Rhizobium favelukesii hslU, ATP-dependent protease ATPase subunit HslU

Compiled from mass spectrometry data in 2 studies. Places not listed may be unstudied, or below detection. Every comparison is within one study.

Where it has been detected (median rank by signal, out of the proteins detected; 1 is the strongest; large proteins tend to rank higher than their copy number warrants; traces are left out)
• cultured cells — rank 280 of 3300 (1 study)

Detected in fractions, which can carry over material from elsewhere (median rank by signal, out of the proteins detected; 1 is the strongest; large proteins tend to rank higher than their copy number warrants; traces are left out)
• cultured cells, cytosol — rank 100 of 1800 (1 study)
• cultured cells, membranes — rank 270 of 2800 (1 study)